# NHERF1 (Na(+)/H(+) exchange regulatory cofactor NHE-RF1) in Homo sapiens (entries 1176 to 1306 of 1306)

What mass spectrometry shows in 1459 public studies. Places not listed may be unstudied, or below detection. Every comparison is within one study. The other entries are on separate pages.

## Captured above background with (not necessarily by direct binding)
• GFP-PODXL wild type pull-down vs GFP alone — GFP-Trap pull-downs from human PC3 prostate cancer cells — 17-fold (n=3)
• high-surface GFP-PODXL pull-down vs GFP alone — GFP-Trap pull-downs from human PC3 prostate cancer cells sorted by surface PODXL — 20-fold (n=3)

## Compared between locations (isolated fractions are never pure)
• embryonal carcinoma cells vs foreskin fibroblasts — Homo sapiens — quantified only in EC cells (n=3)
• density fraction 4 (endo-lysosomal-enriched EVs) vs fraction 1 (plasma membrane-enriched EVs) — extracellular vesicles isolated by density gradient from postmortem brain tissue of individuals with Alzheimer's disease — 1.7-fold higher (n=8)
• density fraction 7 (mitochondria-enriched EVs) vs fraction 4 (endo-lysosomal-enriched EVs) — extracellular vesicles isolated by density gradient from postmortem brain tissue of individuals with Alzheimer's disease — 4.7-fold lower (n=8)
• density fraction 8 vs fraction 1 — extracellular vesicles isolated by density gradient from postmortem brain tissue of individuals with Alzheimer's disease — 4.6-fold lower (n=5)
• immune-enriched vs tumor-enriched cellular neighborhood — archival FFPE triple-negative breast cancer tissue, laser-microdissected cellular neighborhoods — 2.4-fold lower (n=4)
• CAF secretome vs colorectal cancer cell secretome — Homo sapiens culture medium — 1.4-fold lower (n=9)
• cancer-associated fibroblasts vs cancer cell lines — Homo sapiens — 3.8-fold lower (n=3)
• nucleus vs cytosol, resting cells — Homo sapiens CD4+ T cells — 3.8-fold lower (n=3)
• membrane/organelle fraction vs cytosol, resting cells — Homo sapiens CD4+ T cells — 2.4-fold lower (n=3)
• CD8+ T cells vs B cells — Homo sapiens — 3.7-fold higher (n=4)
• isolated cerebral vessels vs bulk cortical tissue — cortical brain tissue of healthy adult humans — 2.1-fold lower (n=4)
• cortical plate vs ventricular zone — microdissected layers of human developing neocortex — 14-fold lower (n=4, technical repeats)
• nucleus vs cytoplasm in mock-infected cells — Homo sapiens cultured cells — 13-fold lower (n=4)
• dorsal subventricular zone vs cerebral cortex — formalin-fixed paraffin-embedded mid-gestation human fetal brain tissue (14-16 gestational weeks) — 4.1-fold higher (n=6)
• embryonic stem cells vs foreskin fibroblasts — Homo sapiens — quantified only in hESCs (n=3)
• fibroblastic foci vs IPF alveoli — laser-capture microdissected formalin-fixed lung tissue from humans — 4.7-fold lower (n=12)
• fibroblasts vs iPSCs — Homo sapiens — 3.8-fold lower (n=3)
• foreskin fibroblasts vs H9 embryonic stem cells — Homo sapiens — 2.3-fold lower (n=3)
• nuclear vs cytoplasmic fraction, mock-infected — Homo sapiens foreskin fibroblasts — 6.6-fold lower (n=3)
• yellow vs red HAVOC partition — FFPE IDH-wild-type glioblastoma tissue sections — 1.5-fold higher (n=3)
• HBMEC/ciB vs hCMEC/D3 plasma membrane — Homo sapiens plasma membrane — 1.5-fold lower (n=3)
• immortalized HCMEC/D3 cells vs primary HBMVEC — Homo sapiens — 2.6-fold higher (n=3)
• nuclear fraction vs cytoplasmic fraction — Homo sapiens HEK293F cells — 3.5-fold lower (n=4)
• microsomes vs cell lysate — human HEK293T cells expressing cleavable epitope-tagged REEP5 — 1.3-fold lower (n=3)
• hepatic stellate cells vs hepatocytes — Homo sapiens — 17-fold lower (n=3)
• HepG2 cells vs PH5CH hepatocytes — Homo sapiens — 2.9-fold higher (n=3)
• HT-29 cells vs iPSCs — Homo sapiens — 2-fold higher (n=3)
• Huh-7 Lunet hepatoma cells vs HEK293 cells — Homo sapiens — 5.6-fold higher (n=4)
• HUVECs vs iPSCs — Homo sapiens — 38-fold lower (n=3)
• hiPS cells vs HEK293 cells, both carrying inducible KRAB-dCas9 — Homo sapiens — 3.4-fold higher (n=3)
• neurites vs somata, wild-type ZNF804A — Homo sapiens iPSC-derived cortical neurons — 1.6-fold higher (n=5)
• KURAMOCHI vs OVSAHO cells — Homo sapiens — 3.5-fold higher (n=6)
• KURAMOCHI vs NIHOVCAR3 cells — Homo sapiens — 2-fold higher (n=6)
• KURAMOCHI vs CAOV3 cells — Homo sapiens — 2.6-fold higher (n=6)
• liver sinusoidal endothelial cells vs hepatocytes — Homo sapiens — 12-fold lower (n=3)
• MCF-7 vs HEK293 cells — Homo sapiens — 8.3-fold higher (n=3)
• MDA-MB-231 exosomes vs MCF7 exosomes — Homo sapiens extracellular vesicles — 5.4-fold lower (n=4)
• MDA-MB-453 exosomes vs MCF7 exosomes — Homo sapiens extracellular vesicles — 3.7-fold higher (n=4)
• monocytes vs CD8+ T cells — Homo sapiens — 1.9-fold lower (n=4)
• hSYN1::dTomato+ neurons vs SOX2::EGFP+ progenitors at day 40 — Homo sapiens — 2.3-fold lower (n=3)
• hSYN1::dTomato+ neurons vs SOX2::EGFP+ progenitors at day 60 — Homo sapiens — 1.9-fold lower (n=3)
• hSYN1::dTomato+ neurons vs SOX2::EGFP+ progenitors at day 90 — Homo sapiens — 1.8-fold lower (n=3)
• hSYN1::dTomato+ neurons vs SOX2::EGFP+ progenitors at day 120 — Homo sapiens — 1.7-fold lower (n=3)
• stroma vs tumor epithelium — Homo sapiens — 2.4-fold lower (n=15)
• PC3 vs 22RV1 cells, both vehicle controls in full medium — Homo sapiens — 2-fold higher (n=2)
• large EVs vs small EVs, both from non-demented controls — Homo sapiens prefrontal cortex — 6.5-fold lower (n=3, technical repeats)
• RKO cells vs iPSCs — Homo sapiens — 1.8-fold lower (n=3)
• spinal cord vs cerebral cortex — formalin-fixed paraffin-embedded mid-gestation human fetal brain tissue (14-16 gestational weeks) — 2.9-fold higher (n=6)
• small extracellular vesicles vs cell lysate — human SW480 colorectal cancer cells — 9.8-fold higher (n=3)
• large extracellular vesicles vs cell lysate — human SW480 colorectal cancer cells — 8.7-fold higher (n=3)
• small membrane-bound remnants vs cell lysate — human SW480 colorectal cancer cells — 2.5-fold higher (n=3)
• small extracellular vesicles vs cell lysate — human SW620 colorectal cancer cells — 20-fold higher (n=3)
• large extracellular vesicles vs cell lysate — human SW620 colorectal cancer cells — 15-fold higher (n=3)
• small membrane-bound remnants vs cell lysate — human SW620 colorectal cancer cells — 4.2-fold higher (n=3)
• fibroblast-like synoviocytes vs mesenchymal stromal cells — Homo sapiens — 5-fold higher (n=5)
• visceral vs subcutaneous adipose tissue — Homo sapiens — 1.5-fold higher (n=32)
• white matter vs cortex in control brain — laser-microdissected formalin-fixed post-mortem human brain tissue — 3-fold higher (n=3)

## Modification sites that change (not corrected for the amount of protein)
• K19 acetylation (O14745): HDAC3 knockout with catalytically inactive HDAC3 vs wild type — human HAP1 cells — 1.5-fold higher (n=3)
• K34 acetylation (O14745): KANSL2 knockout vs wild type — human JJN3 multiple myeloma cells — 1.4-fold higher (n=4)
• S162 phosphorylation (O14745): vvDD-IL2 vaccinia virus infection vs mock — human PANC-1 pancreatic carcinoma cells — 1.5-fold higher (n=4)
• S2 phosphorylation (O14745): MRTX1257 (24 h) vs DMSO — human NCI-H358 lung cancer cells — 1.7-fold lower (n=4)
• S2 phosphorylation (O14745): cisplatin for 24 h vs untreated, V5-CT45 cells — human OVCAR5 ovarian cancer cells — 1.9-fold lower (n=4)
• S2 phosphorylation (O14745): vvDD-IL2 vaccinia virus infection vs mock — human PANC-1 pancreatic carcinoma cells — 1.6-fold higher (n=4)
• S269 phosphorylation (O14745): hypoxia and glucose deprivation vs normoxia and glucose-replete — human 5637 bladder cancer cells — 4.5-fold higher (n=3)
• S269 phosphorylation (O14745): SARS-CoV-2 infection (24 h) vs mock — human A549-ACE2 cells — 4.5-fold higher (n=3)
• S269 phosphorylation (O14745): 30 min anti-IgM stimulation vs unstimulated, both with DMSO solvent — human BL-2 Burkitt lymphoma cells — 1.6-fold lower (n=2)
• S269 phosphorylation (O14745): CRP-XL (10 µg/ml, 5 min) vs resting — washed blood platelets from healthy adult volunteers — 1.4-fold lower (n=5)
• S269 phosphorylation (O14745): Salmonella infection (30 min) vs uninfected — human HCT116 cells — 1.6-fold higher (n=3)
• S269 phosphorylation (O14745): Salmonella infection (2 h) vs uninfected — human HCT116 cells — 1.8-fold higher (n=3)
• S269 phosphorylation (O14745): glucagon vs vehicle — human hepatocellular carcinoma cells, phosphopeptide-enriched — 3.1-fold higher (n=4)
• S269 phosphorylation (O14745): erdafitinib-resistant vs parental — human JMSU1 bladder cancer cells — 3.8-fold lower (n=3)
• S269 phosphorylation (O14745): cisplatin for 24 h vs untreated, V5 control cells — human OVCAR5 ovarian cancer cells — quantified only in V5 cisplatin 24h (n=4)
• S269 phosphorylation (O14745): brigatinib (2.5 µM, 1 h) vs untreated — human OVCAR-8 ovarian cancer cells — 1.8-fold lower (n=3)
• S269 phosphorylation (O14745): brigatinib (2.5 µM, 24 h) vs untreated — human OVCAR-8 ovarian cancer cells — 2.1-fold lower (n=3)
• S269 phosphorylation (O14745): SCF (8 min) vs untreated — human skin-derived mast cells cultured from skin — 4.1-fold lower (n=3)
• S269 phosphorylation (O14745): SCF (8 min) vs untreated — human skin-derived mast cells cultured from foreskin tissue — 4.1-fold lower (n=3)
• S269 phosphorylation (O14745): 4 days vs 0 min of differentiation — human pluripotent stem cells differentiating into cerebral organoids — 1.3-fold lower (n=4)
• S269 phosphorylation (O14745): 8 days vs 0 min of differentiation — human pluripotent stem cells differentiating into cerebral organoids — 1.5-fold lower (n=4)
• S269 phosphorylation (O14745): hypoxia and glucose deprivation vs normoxia and glucose-replete — human T24 bladder cancer cells — 33-fold higher (n=3)
• S269 phosphorylation (O14745): 10 µM ALGERNON (72 h) vs untreated — human U251 glioblastoma cells — 1.7-fold lower (n=4)
• S280 phosphorylation (O14745): hypoxia and glucose deprivation vs normoxia and glucose-replete — human 5637 bladder cancer cells — 1.5-fold lower (n=3)
• S280 phosphorylation (O14745): 30 min anti-IgM stimulation vs unstimulated, both with DMSO solvent — human BL-2 Burkitt lymphoma cells — 1.4-fold higher (n=2)
• S280 phosphorylation (O14745): CRP-XL (10 µg/ml, 5 min) vs resting — washed blood platelets from healthy adult volunteers — 3-fold higher (n=5)
• S280 phosphorylation (O14745): 10% serum (10 min) vs untreated — human DLD-1 cells — 1.7-fold higher (n=4)
• S280 phosphorylation (O14745): 14H SGK inhibitor vs DMSO, both with IGF1 — human HEK293 cells — 1.3-fold lower (n=3)
• S280 phosphorylation (O14745): z-VAD-FMK added to carfilzomib vs carfilzomib alone — human MM.1S multiple myeloma cells — 1.7-fold higher (n=3)
• S280 phosphorylation (O14745): copanlisib plus subasumstat (24 h) vs vehicle control (24 h) — human pancreatic ductal adenocarcinoma cells — 1.7-fold lower (n=3)
• S280 phosphorylation (O14745): DYRK1B-SFB overexpression (doxycycline, 36 h) vs DYRK1B control line — human RPE1 epithelial cells — 1.4-fold lower (n=2)
• S280 phosphorylation (O14745): DYRK1A(WT)-SFB overexpression vs parental — human RPE-1 retinal pigment epithelial cells — 1.3-fold lower (n=4)
• S280 phosphorylation (O14745): kinase-dead DYRK1A(K188R)-SFB vs wild-type DYRK1A-SFB overexpression — human RPE-1 retinal pigment epithelial cells — 1.4-fold higher (n=4)
• S280 phosphorylation (O14745): 2 µM rosiglitazone vs solvent control — differentiated human SGBS adipocytes at day 12 — 2.1-fold higher (n=4)
• S280 phosphorylation (O14745): SCF (8 min) vs untreated — human skin-derived mast cells cultured from skin — 3.9-fold higher (n=3)
• S280 phosphorylation (O14745): SCF (30 min) vs untreated — human skin-derived mast cells cultured from skin — 11-fold higher (n=3)
• S280 phosphorylation (O14745): SCF (8 min) vs untreated — human skin-derived mast cells cultured from foreskin tissue — 6-fold higher (n=3)
• S280 phosphorylation (O14745): SCF (30 min) vs untreated — human skin-derived mast cells cultured from foreskin tissue — 11-fold higher (n=3)
• S280 phosphorylation (O14745): 4 days vs 0 min of differentiation — human pluripotent stem cells differentiating into cerebral organoids — 2.6-fold lower (n=4)
• S280 phosphorylation (O14745): 8 days vs 0 min of differentiation — human pluripotent stem cells differentiating into cerebral organoids — 2.9-fold lower (n=4)
• S280 phosphorylation (O14745): LB-100 (4 µM, 12 h) vs untreated — human SW-480 colorectal adenocarcinoma cells — 1.9-fold higher (n=4)
• S280 phosphorylation (O14745): hypoxia and glucose deprivation vs normoxia and glucose-replete — human T24 bladder cancer cells — 2-fold lower (n=3)
• S290 phosphorylation (O14745): hypoxia and glucose deprivation vs normoxia and glucose-replete — human 5637 bladder cancer cells — 2.1-fold lower (n=3)
• S290 phosphorylation (O14745): CRP-XL (10 µg/ml, 5 min) vs resting — washed blood platelets from healthy adult volunteers — 1.3-fold lower (n=5)
• S290 phosphorylation (O14745): calcium ionophore-derived EVs (30 min) vs PBS — human HMEC-1 microvascular endothelial cells — 1.7-fold higher (n=3)
• S290 phosphorylation (O14745): cisplatin for 24 h vs untreated, V5 control cells — human OVCAR5 ovarian cancer cells — 1.6-fold higher (n=4)
• S290 phosphorylation (O14745): 2 µM rosiglitazone vs solvent control — differentiated human SGBS adipocytes at day 12 — 11-fold higher (n=4)
• S290 phosphorylation (O14745): differentiated adipocytes (solvent) vs preadipocytes — differentiated human SGBS adipocytes at day 12 vs human SGBS preadipocytes — 8-fold lower (n=4)
• S290 phosphorylation (O14745): ETC-159 (56 h) vs vehicle — orthotopic xenograft tumours of human HPAF-II pancreatic cancer cells in NSG mice — 1.7-fold higher (n=5)
• S291 phosphorylation (O14745): 1 day vs 0 min of differentiation — human pluripotent stem cells differentiating into cerebral organoids — 1.5-fold lower (n=4)
• S291 phosphorylation (O14745): 4 days vs 0 min of differentiation — human pluripotent stem cells differentiating into cerebral organoids — 1.7-fold lower (n=4)
• S291 phosphorylation (O14745): 8 days vs 0 min of differentiation — human pluripotent stem cells differentiating into cerebral organoids — 2-fold lower (n=4)
• S291 phosphorylation (O14745): MRTX1257 (72 h) vs DMSO — human SW837 colorectal cancer cells — 1.6-fold higher (n=4)
• S294 phosphorylation (O14745): cisplatin for 24 h vs untreated, V5 control cells — human OVCAR5 ovarian cancer cells — 4.9-fold higher (n=4)
• S294 phosphorylation (O14745): cisplatin for 24 h vs untreated, V5-CT45 cells — human OVCAR5 ovarian cancer cells — 4.8-fold higher (n=4)
• S294 phosphorylation (O14745): 1 day vs 0 min of differentiation — human pluripotent stem cells differentiating into cerebral organoids — 1.5-fold lower (n=4)
• S294 phosphorylation (O14745): 4 days vs 0 min of differentiation — human pluripotent stem cells differentiating into cerebral organoids — 2.1-fold lower (n=4)
• S294 phosphorylation (O14745): 8 days vs 0 min of differentiation — human pluripotent stem cells differentiating into cerebral organoids — 2.1-fold lower (n=4)
• S294 phosphorylation (O14745): MRTX1257 (24 h) vs DMSO — human SW837 colorectal cancer cells — 1.8-fold higher (n=4)
• S294 phosphorylation (O14745): MRTX1257 (72 h) vs DMSO — human SW837 colorectal cancer cells — 3.7-fold higher (n=4)
• S294 phosphorylation (O14745): ETC-159 (56 h) vs vehicle — orthotopic xenograft tumours of human HPAF-II pancreatic cancer cells in NSG mice — 3.2-fold higher (n=5)
• S299 phosphorylation (O14745): vvDD-IL2 vaccinia virus infection vs mock — human PANC-1 pancreatic carcinoma cells — 1.3-fold higher (n=4)
• S302 phosphorylation (O14745): SARS-CoV-2 infection (24 h) vs mock — human A549-ACE2 cells — 2.2-fold lower (n=3)
• S302 phosphorylation (O14745): cisplatin for 24 h vs untreated, V5 control cells — human OVCAR5 ovarian cancer cells — 2-fold higher (n=4)
• S302 phosphorylation (O14745): cisplatin for 24 h vs untreated, V5-CT45 cells — human OVCAR5 ovarian cancer cells — 2.7-fold higher (n=4)
• S317 phosphorylation (O14745): 10% serum (10 min) vs untreated — human BT-474 cells — 21-fold lower (n=4)
• S46 phosphorylation (O14745): cisplatin for 24 h vs untreated, V5-CT45 cells — human OVCAR5 ovarian cancer cells — quantified only in CT45 untreated (n=4)
• S46 phosphorylation (O14745): LB-100 (4 µM, 12 h) vs untreated — human SW-480 colorectal adenocarcinoma cells — quantified only in LB-100 (n=4)
• T293 phosphorylation (O14745): Salmonella infection (30 min) vs uninfected — human HCT116 cells — 1.8-fold lower (n=3)
• T293 phosphorylation (O14745): cisplatin for 24 h vs untreated, V5 control cells — human OVCAR5 ovarian cancer cells — 3.1-fold higher (n=4)
• T293 phosphorylation (O14745): cisplatin for 24 h vs untreated, V5-CT45 cells — human OVCAR5 ovarian cancer cells — 4.1-fold higher (n=4)
• T293 phosphorylation (O14745): ETC-159 (56 h) vs vehicle — orthotopic xenograft tumours of human HPAF-II pancreatic cancer cells in NSG mice — 2.5-fold higher (n=5)